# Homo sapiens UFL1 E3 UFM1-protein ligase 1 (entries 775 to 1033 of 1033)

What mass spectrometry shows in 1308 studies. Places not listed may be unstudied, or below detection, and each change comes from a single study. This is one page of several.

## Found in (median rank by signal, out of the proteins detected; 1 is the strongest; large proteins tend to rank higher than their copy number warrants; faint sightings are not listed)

- ACHN cells; no. 2400 of 3400 (1 study)
- MUTZ-3 cells; no. 2700 of 4200 (1 study)
- occipital cortex; no. 2600 of 3800 (1 study)
- A549-ACE2 cells (Homo sapiens with Severe acute respiratory syndrome-related coronavirus); no. 3200 of 5700 (1 study)
- 143B cells; no. 2900 of 4500 (1 study)
- A375R cells; no. 3400 of 5600 (1 study)

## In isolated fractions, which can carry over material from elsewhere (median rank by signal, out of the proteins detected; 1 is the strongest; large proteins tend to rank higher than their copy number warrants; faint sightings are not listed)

- HEK293T cells, SEC61b-positive ER membrane vesicles; no. 54 of 1700 (1 study)
- HEK293T cells, REEP5-positive ER membrane vesicles; no. 95 of 3700 (1 study)
- PC-3 cells, membranes; no. 140 of 4600 (1 study)
- Caco-2 cells, membranes; no. 110 of 2600 (1 study)
- fibroblasts, organelles; no. 300 of 6700 (1 study)
- fibroblasts, organelles (Homo sapiens with Murine respirovirus); no. 310 of 6700 (1 study)
- ARH-77 cells, cell surface; no. 210 of 2500 (1 study)
- HepG2 cells, mitochondria; no. 180 of 1700 (1 study)
- glioblastoma cells, mitochondria-associated membranes; no. 390 of 7500 (1 study)
- PNT2 cells, membranes; no. 260 of 3000 (1 study)
- plasma cells, cell surface; no. 310 of 3500 (1 study)
- retinal pigment epithelium, mitochondria-enriched fraction; no. 370 of 4100 (1 study)
- SHEP21N cells, membranes; no. 330 of 3200 (1 study)
- RPE1 cells, chromatin; no. 410 of 4600 (1 study)
- HEK293T cells, microsomes; no. 490 of 6400 (1 study)
- Ewing sarcoma xenograft tumors, plasma membrane (Homo sapiens with Mus musculus); no. 270 of 1800 (1 study)
- LNCaP cells, extracellular vesicles; no. 390 of 3800 (1 study)
- RPMI 8226 cells, cell surface; no. 350 of 2900 (2 studies, 320 to 370)
- pancreatic cancer cell lines, nucleus; no. 350 of 2800 (1 study)
- fibroblasts, nucleus; no. 550 of 6600 (1 study)
- fibroblasts, nucleus (Homo sapiens with Murine respirovirus); no. 590 of 6600 (1 study)
- liver, microsomes; no. 480 of 3800 (1 study)
- L363 cells, cell surface; no. 420 of 3000 (1 study)
- N/TERT keratinocytes, cell surface; no. 430 of 2800 (1 study)
- myeloma plasma cells, cell surface; no. 360 of 2000 (1 study)
- MOLM-13 cells, mitochondria; no. 380 of 2100 (1 study)
- SK-BR-3 cells, membranes; no. 420 of 2500 (1 study)
- Huh7 cells, cytoplasm; no. 670 of 5700 (1 study)
- K562 cells, NP-40-soluble fraction; no. 670 of 5400 (1 study)
- AMO-1 cells, cell surface; no. 470 of 2600 (3 studies, 200 to 580)
- lung adenocarcinoma cell lines, membranes; no. 440 of 2200 (1 study)
- HEK293F cells, microsomes; no. 560 of 3500 (1 study)
- HEK293 cells, mitochondria; no. 560 of 3400 (5 studies, 440 to 1200)
- HEK293 cells, soluble fraction; no. 630 of 4300 (1 study)
- adipocytes, mitochondria; no. 450 of 2000 (1 study)
- MM.1S cells, cell surface; no. 540 of 2900 (1 study)
- fibroblasts, mitochondria; no. 500 of 2300 (1 study)
- primary NK cells, extracellular vesicles; no. 430 of 1700 (1 study)
- NGP cells, plasma membrane; no. 770 of 5500 (1 study)
- Jurkat cells, extracellular vesicles; no. 640 of 3600 (1 study)
- cerebral cortex, microvessels; no. 870 of 6100 (1 study)
- breast adipose tissue, extracellular vesicles; no. 540 of 2300 (1 study)
- engineered vascular tissue, ECM-enriched extract (guanidine); no. 1000 of 7800 (1 study)
- IMR-90 cells, insoluble fraction; no. 970 of 7300 (1 study)
- engineered vascular tissue, soluble extract; no. 1100 of 8100 (1 study)
- BEL-1 cells, cell surface; no. 600 of 2300 (1 study)
- U2OS cells, mitochondria; no. 580 of 2100 (1 study)
- HCT116 cells, membranes; no. 620 of 2400 (1 study)
- EBV B lymphoblastoid cells, cell surface; no. 680 of 2700 (1 study)
- myoblasts, membranes; no. 730 of 3000 (1 study)
- liver, low-speed pellet; no. 840 of 3600 (1 study)
- K562 cells, mitochondria insoluble fraction; no. 730 of 2700 (1 study)
- HCT116 cells, nucleus; no. 970 of 4700 (1 study)
- K562 cells, lysosomes; no. 870 of 3700 (1 study)
- ARPE-19 cells, late endosomes; no. 700 of 2400 (1 study)
- IMR-5 cells, plasma membrane; no. 970 of 4500 (1 study)
- NB-EBC1 cells, plasma membrane; no. 1000 of 5000 (1 study)
- Huh7 cells, nucleus; no. 960 of 4200 (1 study)
- T128 cells, cell surface; no. 780 of 2800 (1 study)
- K562 cells, lysosomal insoluble fraction; no. 890 of 3600 (1 study)
- HEK293 cells, chromatin; no. 1000 of 4500 (1 study)
- NCI-H358 cells in decellularized lung scaffold, extracellular matrix extract (Homo sapiens with Rattus norvegicus); no. 850 of 3000 (1 study)
- SK-N-BE(2)-C cells, plasma membrane; no. 1100 of 4900 (1 study)
- angular gyrus, sarkosyl-insoluble fraction; no. 1400 of 7500 (1 study)
- foreskin fibroblasts, cytoplasm; no. 1300 of 5900 (1 study)
- brain white matter, myelin; no. 1200 of 4600 (1 study)
- spinal cord, synaptoneurosomes; no. 1300 of 5500 (1 study)
- kidney organoids, cellular fraction; no. 1200 of 4100 (1 study)
- SK-N-AS cells, plasma membrane; no. 1200 of 4400 (1 study)
- SH-SY5Y cells, plasma membrane; no. 1300 of 4600 (1 study)
- neuroblastoma xenograft, plasma membrane; no. 1300 of 4400 (1 study)
- cerebral cortex, synaptoneurosomes; no. 1500 of 5400 (1 study)
- iPSC-derived cardiac fibroblast matrix, decellularized extracellular matrix; no. 1700 of 5700 (1 study)
- A549 cells, early endosomes (Homo sapiens with Influenza A virus); no. 2100 of 7400 (1 study)

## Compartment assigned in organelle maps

- endoplasmic reticulum; Flp-In 293 cells, MRC-5 cells, U2OS cells, liver, HEK293 cells, SGBS adipocytes, THP-1 cells, iNeurons, CFBE41o- cells, A549 cells

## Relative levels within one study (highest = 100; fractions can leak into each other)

- hCMEC/D3 cells crude membranes 100, HBMEC/ciB cells crude membranes 67, hCMEC/D3 cells plasma membrane 57, HBMEC/ciB cells plasma membrane 30
- HCC1419 cells 100, T47D cells 92, MCF7 cells 77, MDA-MB-157 cells 66, down to HCC38 cells 52
- hepatocytes 100, hepatic stellate cells 39, liver sinusoidal endothelial cells 25, Kupffer cells 20
- foreskin fibroblasts 100, embryoid bodies 58, induced pluripotent stem cells 50
- foreskin fibroblasts 100, embryoid bodies 65, embryonic stem cells 54
- foreskin fibroblasts 100, embryoid bodies 75, embryonic stem cells 48
- EBV B lymphoblastoid cells cell surface 100, BEL-1 cells cell surface 88, KOPN-8 cells cell surface 79, RS4;11 cells cell surface 65, down to REH cells cell surface 21
- MOLM-13 cells 100, RS4;11 cells 64, MM1 cells 54, UT-7 cells 53, down to SET-2 cells 19
- RPMI-7951 cells 100, SK-MEL-3 cells 74, G-361 cells 66, SK-MEL-1 cells 54, down to SH-4 cells 33
- SU.86.86 cells 100, TT cells 91, KYSE-270 cells 48, COR-L24 cells 28
- foreskin fibroblasts 100, 2102Ep cells 51, embryonic stem cells 43
- Caco-2 cells membranes 100, PNT2 cells membranes 55, SK-BR-3 cells membranes 35
- NUGC cells 100, MKN cells 44
- SNU-387 cells 100, PLC/PRF/5 cells 99, HepG2 cells 62, Huh7 cells 53, down to PH5CH hepatocytes 20
- MCF7 cells 100, K562 cells 85, Jurkat cells 81, LPS141 cells 73, down to SK-MEL-147 cells 36
- Jurkat cells 100, LNCaP cells 100, MCF7 cells 69, RKO cells 53, down to A549 cells 23
- PLC/PRF/5 cells 100, SNU-387 cells 100, HepG2 cells 63, Huh7 cells 53, down to PH5CM-LTb1 cells 16
- NCI-H1437 cells culture medium 100, NCI-H1975 cells culture medium 78, NCI-H23 cells culture medium 39
- SK-OV-3 cells 100, ES-2 cells 89, JHOC-5 cells 72, NIH:OVCAR-3 cells 67, down to IGROV1 cells 47
- fractions of HEK293T cells: REEP5-positive ER membrane vesicles 100, microsomes 14, whole 6
- fractions of HEK293T cells: SEC61b-positive ER membrane vesicles 100, microsomes 22, whole 8

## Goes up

- 6 Gy irradiation (48 h) vs untreated, in PBRM1 knockout cells — human 1BR3-hTERT immortalized fibroblasts — 1.3× (n=2)
- adipogenic differentiation (14 days) vs undifferentiated — human bone marrow-derived mesenchymal stromal cells expanded in culture — 1.7× (n=5)
- day 25 vs day 0 of differentiation — human cerebral organoids derived from stem cells — 1.3× (n=4)
- cortical organoids (IDMA medium) vs undifferentiated iPSCs — 10-week cortical organoids differentiated from human induced pluripotent stem cells vs human induced pluripotent stem cells (UCLiOO017-A-1 line) — 1.6× (n=3)
- 30 days of differentiation vs undifferentiated stem cells — human neocortex-derived neuroepithelial stem cell cultures — 1.8× (n=3)
- 60 days of differentiation vs undifferentiated stem cells — human neocortex-derived neuroepithelial stem cell cultures — 2.8× (n=3)
- 90 days of differentiation vs undifferentiated stem cells — human neocortex-derived neuroepithelial stem cell cultures — 2.7× (n=3)
- 120 days of differentiation vs undifferentiated stem cells — human neocortex-derived neuroepithelial stem cell cultures — 2.8× (n=2)
- embryoid body differentiation vs undifferentiated stem cells — embryoid bodies differentiated from human HS980 embryonic stem cells vs human HS980 embryonic stem cells — 1.5× (n=3)
- MRPS27 knockout vs wild type — human HEK293 cells — 1.6× (n=4)
- doxycycline-induced SPG7 E409Q vs uninduced (DMSO) — human HEK cells with inducible His-tagged SPG7 — 1.6× (n=5)
- MG132 vs DMSO in complete medium — human HEK293T cells — 1.9× (n=4)
- day 12 of hepatogenic differentiation vs day 0 undifferentiated — human induced pluripotent stem cells undergoing hepatogenic differentiation — 1.9× (n=4)
- day 12 of HC3X differentiation vs day 0 undifferentiated — human induced pluripotent stem cells undergoing hepatogenic differentiation — 2.1× (n=4)
- day 20 of HC3X differentiation vs day 0 undifferentiated — human induced pluripotent stem cells undergoing hepatogenic differentiation — 1.7× (n=4)
- 50 µM mitragynine (24 h) vs DMSO vehicle — human HT-29 colorectal adenocarcinoma cells — 1.8× (n=5)
- induced hepatocytes vs iPSCs, both control — induced hepatocytes differentiated from human iPSCs in culture vs human induced pluripotent stem cells — 1.8× (n=5)
- day 2 vs day 0 of neuronal differentiation — H9 human embryonic stem cells differentiating into induced neurons by NGN2 induction — 1.6× (n=2)
- day 4 vs day 0 of neuronal differentiation — H9 human embryonic stem cells differentiating into induced neurons by NGN2 induction — 1.8× (n=2)
- day 6 vs day 0 of neuronal differentiation — H9 human embryonic stem cells differentiating into induced neurons by NGN2 induction — 1.9× (n=2)
- day 8 vs day 0 of neuronal differentiation — H9 human embryonic stem cells differentiating into induced neurons by NGN2 induction — 1.9× (n=2); this study has 3 more such comparisons
- ATG12 knockout vs wild type — human H9 embryonic stem cell-derived induced neurons at day 20 of differentiation — 1.4× (n=4)
- JC polyomavirus infection (day 14) vs mock infection — small extracellular vesicles from the supernatant of human iPSC-derived astrocytes — 2× (n=4)
- JC polyomavirus infection (day 28) vs mock infection — small extracellular vesicles from the supernatant of human iPSC-derived astrocytes — 3.6× (n=4)
- day 60 vs day 5 of maturation, wild type — human iPSC-derived cardiomyocytes — 2× (n=3)
- day 60 vs day 5 of maturation, cTnC D65A mutant — human iPSC-derived cardiomyocytes — 2.3× (n=3)
- iPSC-derived endothelial cells (day 21) vs undifferentiated iPSCs — human iPSC-derived endothelial cells vs human induced pluripotent stem cells — 2.3× (n=3)
- day 17 of differentiation vs day 0 — human induced pluripotent stem cells differentiated into keratinocytes in culture — 1.8× (n=5)
- day 3 of neuronal differentiation vs undifferentiated iPSCs — human KOLF2.1J iPSCs differentiated into neurons in culture — 2.2× (n=5)
- day 7 of neuronal differentiation vs undifferentiated iPSCs — human KOLF2.1J iPSCs differentiated into neurons in culture — 1.6× (n=5)
- day 3 vs day 0 of doxycycline-induced NGN3 differentiation — human NGN3-inducible iPSC-derived neurons (NGN3m line) differentiated in culture — 1.6× (n=3)
- day 5 vs day 0 of doxycycline-induced NGN3 differentiation — human NGN3-inducible iPSC-derived neurons (NGN3m line) differentiated in culture — 2.1× (n=3)
- day 4 of differentiation vs day 0 iPSCs — human Ff-I01 iPSCs differentiated into hepatocyte-like cells in 2D culture — 1.5× (n=2)
- day 7 of differentiation vs day 0 iPSCs — human Ff-I01 iPSCs differentiated into hepatocyte-like cells in 2D culture — 2× (n=3)
- day 9 of differentiation vs day 0 iPSCs — human Ff-I01 iPSCs differentiated into hepatocyte-like cells in 2D culture — 1.8× (n=3)
- day 11 of differentiation vs day 0 iPSCs — human Ff-I01 iPSCs differentiated into hepatocyte-like cells in 2D culture — 1.9× (n=3); this study has 3 more such comparisons
- differentiation day 4 (96 h) vs proliferating myoblasts (day -1) — immortalized human KM155C25 skeletal muscle satellite cells — 1.4× (n=3)
- hepatocellular carcinoma vs intrahepatic cholangiocarcinoma on normal liver — fresh-frozen tumour tissue from patients with liver or bile duct cancers — 2.3× (n=6)
- apalutamide-resistant vs parental — human LNCaP prostate cancer cells grown in 2D culture — 2× (n=3)
- bicalutamide-resistant vs parental — human LNCaP prostate cancer cells grown as 3D organoids in matrix — 1.6× (n=4)
- apalutamide-resistant vs parental — human LNCaP prostate cancer cells grown as 3D organoids in matrix — 1.7× (n=4)
- compound T (48 h) vs DMSO — human LNCaP cells — 1.6× (n=3)
- lung adenocarcinoma vs matched adjacent normal lung — surgically resected lung tissue from lung adenocarcinoma patients — 3.4× (n=22)
- TGF-β1 (10 days) vs untreated — human MCF10A cells — 1.4× (n=2)
- co-culture with neural progenitor cells vs spheroids alone — human MCF-7 breast cancer cells FACS-sorted from 3D spheroids — 1.4× (n=4)
- STARD7 shRNA knockdown vs control shRNA — human MCF7 breast cancer cells — 1.8× (n=3)
- long-term estrogen-deprived (LTED) vs parental, both serum-starved and unstimulated — human MCF7 breast cancer cells — 1.6× (n=3)
- long-term estrogen deprivation vs parental regular medium — human MCF7 breast cancer cells — 1.6× (n=3)
- radioresistant vs parental (radiosensitive) — human MDA-MB-231 triple-negative breast cancer cells — 1.5× (n=3)
- doxycycline-induced CDS2 knockout vs DMSO vehicle — human OMM2.5 uveal melanoma cells expressing Cas9 with a doxycycline-inducible CDS2 sgRNA — 1.5× (n=3)
- day 59 duct-like organoids vs day 13 pancreatic progenitors — pancreatic cells differentiated in vitro from human embryonic stem cell line HUES8 — 1.5× (n=3)
- 10 µM TBBPA vs DMSO (8 days) — in vitro differentiated human SGBS adipocytes — 1.7× (n=4)
- 10 µM TCBPA vs DMSO (8 days) — in vitro differentiated human SGBS adipocytes — 1.5× (n=4)
- retinoic acid in 10% FBS for 6 days vs undifferentiated — human SH-SY5Y neuroblastoma cells — 1.7× (n=3)
- retinoic acid then retinoic acid plus TPA in 10% FBS for 6 days vs undifferentiated — human SH-SY5Y neuroblastoma cells — 1.6× (n=3)
- retinoic acid in 3% FBS for 6 days vs undifferentiated — human SH-SY5Y neuroblastoma cells — 1.6× (n=3)
- FB23-2 (8 µM, 24 h) vs DMSO — patient-derived SU-DIPGXIII diffuse midline glioma cells — 1.9× (n=3)
- hypoxia vs normoxia, both at pH 6.4 — human SW1222 colorectal cancer cells — 1.6× (n=3)
- SW620 vs SW480 cells — human SW620 colorectal adenocarcinoma cells vs human SW480 colorectal adenocarcinoma cells — 1.6× (n=3)
- Sertoli cell only syndrome vs obstructive azoospermia with normal spermatogenesis — formalin-fixed paraffin-embedded testis biopsies from men with azoospermia — 4.4× (n=9)
- PMA-differentiated M0 macrophages vs undifferentiated THP-1 monocytes — PMA-differentiated human THP-1 macrophages vs human THP-1 cells — 1.9× (n=3)
- 2% DMSO vs N2B27 medium without DMSO — human naive pluripotent stem cells differentiated in 2D culture toward trophectoderm — 1.7×

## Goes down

- EBV infection (4 days) vs uninfected — primary B cells isolated from human peripheral blood and cultured — 1.4× (n=3)
- EBV infection (7 days) vs uninfected — primary B cells isolated from human peripheral blood and cultured — 1.6× (n=3)
- EBV infection (14 days) vs uninfected — primary B cells isolated from human peripheral blood and cultured — 1.4× (n=3)
- c9+FTLD-TDP vs healthy control — brain tissue from human donors — 2.2× (n=10)
- Barrett's esophagus vs normal esophagus — esophageal biopsies from humans — 2.6× (n=5)
- neoplastic parenchyma vs histologically healthy acinar parenchyma — microdissected parenchymal regions of pancreas from pancreatic ductal adenocarcinoma patients — 2.1× (n=9)
- invasive carcinoma vs FOXJ1-negative epithelium — laser-microdissected epithelial cells from human fallopian tube lesions and high-grade serous carcinoma — 1.8× (n=6)
- iPSC 201B7 vs parental dermal fibroblasts — human induced pluripotent stem cells 201B7 vs human dermal fibroblasts HDF1388 in culture — 2× (n=3)
- day 14 of neuronal differentiation vs undifferentiated iPSCs — human KOLF2.1J iPSCs differentiated into neurons in culture — 1.5× (n=5)
- chronic BRAF-inhibitor resistant vs parental, both DMSO-treated — human K029A melanoma cells — 1.5× (n=3)
- day 34 vs day 22 of differentiation — kidney organoids differentiated from human induced pluripotent stem cells — 1.6× (n=3)
- severe alcohol-related hepatitis vs healthy liver — RIPA-insoluble protein fraction of human liver tissue — 1.9× (n=11)
- CL1-5 cell line vs CL1-0 cell line — membrane proteins from human lung adenocarcinoma cell lines — 1.8× (n=3)
- MDA-MB-231 triple-negative breast cancer cells vs non-tumorigenic MCF-10A cells — human MDA-MB-231 breast cancer cells vs human MCF-10A breast epithelial cells — 2.4× (n=9)
- formalin-fixed paraffin-embedded vs fresh frozen preservation — WHO grade I meningioma tumour tissue from patients — 1.5× (n=8)
- baicalein vs control, both stimulated with TGF-β1 — human MRC-5 lung fibroblast cells — 1.6× (n=3)
- acinar cell carcinoma vs normal — formalin-fixed paraffin-embedded pancreas tissue from people — 2.6× (n=9)
- pancreatoblastoma vs normal — formalin-fixed paraffin-embedded pancreas tissue from people — 2.9× (n=9)
- pancreatic ductal adenocarcinoma vs normal — formalin-fixed paraffin-embedded pancreas tissue from people — 3.9× (n=9)
- signet ring carcinoma cells vs non-cancerous epithelial cells — laser-microdissected cells from formalin-fixed prostate tissue of a patient with signet ring cell carcinoma — 1.8× (n=3)

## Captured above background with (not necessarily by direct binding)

- calnexin-HA pull-down vs untagged-cell pull-down, mock-infected — anti-HA pull-downs of ER-enriched post-mitochondrial fractions from human A549 cells — 6.8× (n=6)
- 3xFLAG-AMBRA1 pull-down vs 3xFLAG alone — anti-FLAG pull-downs from human BT-12 atypical teratoid rhabdoid tumor cells — 2.3× (n=5)
- TXNDC15-GFP pull-down vs control IP — GFP pull-downs from human cultured epithelial cells — 200× (n=2)
- EZH1 pull-down vs IgG control, quiescent cells — anti-EZH1 pull-downs from human fibroblasts vs anti-IgG pull-downs from human fibroblasts — 3.2× (n=3)
- anti-PDZD8 immunoprecipitation vs no-antibody control — immunoprecipitates from DSP-crosslinked human HCT116 cells — 3.6× (n=3)
- anti-Protrudin immunoprecipitation vs no-antibody control — immunoprecipitates from DSP-crosslinked human HCT116 cells — 8.8× (n=3)
- GFP-METTL9 pull-down vs GFP alone — GFP-Trap pull-downs from human HEK-293 T-REx Flp-In cells — quantified only in GFP-METTL9 (n=3)
- G73,74A FUBI-eS30-StHA pull-down vs HASt-GFP pull-down — StrepTactin pull-downs from human HEK293 Flp-In T-REx cells — quantified only in G73,74A mutant (n=3)
- GFP-FIP200 pull-down vs GFP alone, complete medium — GFP-Trap pull-downs from doxycycline-induced human Flp-In T-REx 293 cells — 4.8× (n=3)
- GFP-FIP200 pull-down vs GFP alone, EBSS starvation for 2 h — GFP-Trap pull-downs from doxycycline-induced human Flp-In T-REx 293 cells — 5.3× (n=3)
- TurboID-CFTR WT pull-down vs non-transfected cells — streptavidin pull-downs of biotinylated proteins from human HEK293 cells — 3.2× (n=4)
- APEX2-SEC12 vs APEX2 alone, in parental cells — human 293T cells expressing APEX2 alone or APEX2-tagged ER exit site components — quantified only in PAR SEC12 (n=4)
- FAM134C homodimer pull-down vs Venus fragments alone — anti-GFP pull-downs from human HEK293T cells transiently expressing split-Venus fragments — quantified only in FAM134C homodimer (n=3)
- FAM134B BiCAP pull-down vs control vector pull-down, both with Torin 1 — anti-GFP BiCAP pull-downs from human HEK293T cells co-expressing V1 and V2 constructs — 2.7× (n=3)
- TRMT112-BirA* pull-down vs BirA* alone — BioID streptavidin pull-downs from human HEK293T cells — 3× (n=5)
- Af1521 beads vs empty beads, with wild-type PARP14 expressed — Af1521 macrodomain pull-downs from human HEK293T cells expressing YFP-PARP14 vs empty control-bead pull-downs from human HEK293T cells expressing YFP-PARP14 — quantified only in WT Af1521 (n=5, technical repeats)
- TTC30B wild type pull-down vs RAF1 control pull-down — Strep-Tactin pull-downs from human HEK293T cells transiently transfected with Strep/FLAG-tagged bait — 2.2× (n=6)
- ER-tag anti-HA IP vs control-tag IP — human HEK293T cells expressing EMC3-mScarlet epitope-tag constructs — 25× (n=3)
- IRE1α-TurboID vs V5-TurboID control, both with DMSO — streptavidin pull-downs of biotinylated proteins from human HMC-1.2 mast cell leukemia cells expressing IRE1α-TurboID vs streptavidin pull-downs of biotinylated proteins from human HMC-1.2 mast cell leukemia cells expressing V5-TurboID — quantified only in IRE1a DMSO (n=3)
- IRE1α-TurboID vs V5-TurboID control, both with tunicamycin — streptavidin pull-downs of biotinylated proteins from human HMC-1.2 mast cell leukemia cells expressing IRE1α-TurboID vs streptavidin pull-downs of biotinylated proteins from human HMC-1.2 mast cell leukemia cells expressing V5-TurboID — quantified only in IRE1a TM (n=3)
- IRE1β-TurboID vs V5-TurboID control, both with DMSO — streptavidin pull-downs of biotinylated proteins from human HMC-1.2 mast cell leukemia cells expressing IRE1β-TurboID vs streptavidin pull-downs of biotinylated proteins from human HMC-1.2 mast cell leukemia cells expressing V5-TurboID — quantified only in IRE1b DMSO (n=3)
- IRE1β-TurboID vs V5-TurboID control, both with tunicamycin — streptavidin pull-downs of biotinylated proteins from human HMC-1.2 mast cell leukemia cells expressing IRE1β-TurboID vs streptavidin pull-downs of biotinylated proteins from human HMC-1.2 mast cell leukemia cells expressing V5-TurboID — quantified only in IRE1b TM (n=3)
- mEGFP-SEC22B pull-down vs mEGFP alone pull-down — GFP-Trap pull-downs from lentivirally transduced human HUVECs — 32× (n=3)
- HSP27 immunoprecipitation vs beads-only control — anti-HSP27 immunoprecipitations from human LNCaP prostate cancer cells — 4.3× (n=3)
- Flag-UBL3 pull-down vs Flag empty vector — anti-FLAG pull-downs from human MDA-MB-231 cells — 5.9× (n=3)
- Flag-UBL3 pull-down vs Flag-UBL3 C113/114A mutant pull-down — anti-FLAG pull-downs from human MDA-MB-231 cells — 5.7× (n=3)
- TMEM9B-AS1 RNA pull-down vs negative control RNA pull-down — RNA pull-downs from differentiated primary human skeletal muscle myotubes — 16× (n=3)
- HSP27 immunoprecipitation vs beads-only control — anti-HSP27 immunoprecipitations from human PNT1A non-malignant prostate epithelial cells — 2.3× (n=3)
- TurboID-MAFG proximity labeling vs TurboID-NLS control — streptavidin pull-downs of biotinylated proteins from human WM164 melanoma cells expressing TurboID — 2.6× (n=3)

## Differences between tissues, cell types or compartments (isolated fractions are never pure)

- embryonal carcinoma cells vs foreskin fibroblasts — Homo sapiens — 1.9× lower (n=3)
- late vs early endosomes, infected without amphotericin B — Homo sapiens A549 cells — 1.6× lower (n=3)
- membrane/organelle fraction vs cytosol, resting cells — Homo sapiens CD4+ T cells — 4.1× higher (n=3)
- isolated cerebral vessels vs bulk cortical tissue — cortical brain tissue of healthy adult humans — 3.2× higher (n=4)
- nucleus vs cytoplasm in mock-infected cells — Homo sapiens cultured cells — 2.4× lower (n=4)
- embryonic stem cells vs foreskin fibroblasts — Homo sapiens — 2.2× lower (n=3)
- fibroblasts vs embryonic stem cells — Homo sapiens — 1.6× higher (n=3)
- fibroblastic foci vs IPF alveoli — laser-capture microdissected formalin-fixed lung tissue from humans — 2× higher (n=12)
- fibroblasts vs iPSCs — Homo sapiens — 2× higher (n=3)
- foreskin fibroblasts vs H9 embryonic stem cells — Homo sapiens — 1.8× higher (n=3)
- foreskin fibroblasts vs HS980 embryonic stem cells — Homo sapiens — 2.1× higher (n=3)
- plasma membrane vs crude membrane in HBMEC/ciB cells — Homo sapiens HBMEC/ciB cells — 2.1× lower (n=3)
- HBMEC/ciB vs hCMEC/D3 plasma membrane — Homo sapiens plasma membrane — 1.8× lower (n=3)
- plasma membrane vs crude membrane in hCMEC/D3 cells — Homo sapiens hCMEC/D3 cells — 1.8× lower (n=3)
- nuclear fraction vs cytoplasmic fraction — Homo sapiens HEK293F cells — 1.6× lower (n=4)
- microsomes vs cell lysate — human HEK293T cells expressing cleavable epitope-tagged REEP5 — 2.3× higher (n=3)
- microsomes vs cell lysate — human HEK293T cells expressing cleavable epitope-tagged SEC61b — 2.5× higher (n=3)
- hepatic stellate cells vs hepatocytes — Homo sapiens — 2.5× lower (n=3)
- HepG2 cells vs PH5CH hepatocytes — Homo sapiens — 3× higher (n=3)
- HLE cells vs PH5CH hepatocytes — Homo sapiens — 1.9× higher (n=3)
- 30,000 g pellet vs 10,000 g pellet — extracellular vesicles from conditioned medium of human Jurkat cells — 1.6× lower (n=3)
- liver sinusoidal endothelial cells vs hepatocytes — Homo sapiens — 3.7× lower (n=3)
- hSYN1::dTomato+ neurons vs SOX2::EGFP+ progenitors at day 60 — Homo sapiens — 1.5× lower (n=3)
- hSYN1::dTomato+ neurons vs SOX2::EGFP+ progenitors at day 90 — Homo sapiens — 1.4× lower (n=3)
- islets vs exocrine tissue, non-pregnant — Homo sapiens — 1.6× lower (n=6)
- stroma vs tumor epithelium — Homo sapiens — 2.2× lower (n=15)
- RKO cells vs iPSCs — Homo sapiens — 1.5× higher (n=3)
- SCC-25 cells vs HSC-6 cells — Homo sapiens — 2.1× higher (n=3)

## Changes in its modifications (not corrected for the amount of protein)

- S411 phosphorylation (O94874): 30 min anti-IgM stimulation vs unstimulated, both with DMSO solvent — human BL-2 Burkitt lymphoma cells — 2.4× lower (n=2)
- S431 phosphorylation (O94874): 30 min anti-IgM stimulation vs unstimulated, both with DMSO solvent — human BL-2 Burkitt lymphoma cells — 1.4× higher (n=2)
- S431 phosphorylation (O94874): vvDD-IL2 vaccinia virus infection vs mock — human PANC-1 pancreatic carcinoma cells — 2× higher (n=4)
- S431 phosphorylation (O94874): copanlisib plus subasumstat (24 h) vs vehicle control (24 h) — human pancreatic ductal adenocarcinoma cells — 1.8× higher (n=3)
- S431 phosphorylation (O94874): okadaic acid vs untreated — human retinal pigment epithelial cells — 2.2× higher (n=3)
- S458 phosphorylation (O94874): mavacamten vs DMSO control — human cardiac organoids derived from pluripotent stem cells in culture — 6.5× higher (n=4)
- S458 phosphorylation (O94874): nifedipine vs DMSO control — human cardiac organoids derived from pluripotent stem cells in culture — 4.8× higher (n=4)
- S458 phosphorylation (O94874): monkeypox virus infection (24 h) vs mock — human foreskin fibroblast HFF-1 cells — 11× higher (n=5)
- S458 phosphorylation (O94874): doxycycline-induced KRAS G12D vs vehicle — human iPSC-derived alveolar epithelial type 2 cells carrying doxycycline-inducible KRAS G12D — 1.4× higher (n=4)
- S458 phosphorylation (O94874): activation for 6 h vs unstimulated — human Jurkat T cells — 2.3× lower (n=3)
- S458 phosphorylation (O94874): activation for 18 h vs unstimulated — human Jurkat T cells — 1.5× higher (n=3)
- S458 phosphorylation (O94874): okadaic acid vs untreated — human retinal pigment epithelial cells — 1.5× lower (n=3)
- S458 phosphorylation (O94874): DYRK1A(WT)-SFB overexpression vs parental — human RPE-1 retinal pigment epithelial cells — 1.5× higher (n=4)
- S458 phosphorylation (O94874): kinase-dead DYRK1A(K188R)-SFB vs wild-type DYRK1A-SFB overexpression — human RPE-1 retinal pigment epithelial cells — 1.5× lower (n=4)
- S462 phosphorylation (O94874): 8 days vs 0 min of differentiation — human pluripotent stem cells differentiating into cerebral organoids — 1.4× higher (n=4)
- S790 phosphorylation (O94874): MRTX1257 (24 h) vs DMSO — human NCI-H358 lung cancer cells — 1.7× lower (n=4)
- S790 phosphorylation (O94874): MRTX1257 (24 h) vs DMSO — human SW837 colorectal cancer cells — 1.6× lower (n=4)
- Y751 phosphorylation (O94874): 30 min anti-IgM stimulation vs unstimulated, both with DMSO solvent — human BL-2 Burkitt lymphoma cells — 4.8× higher (n=2)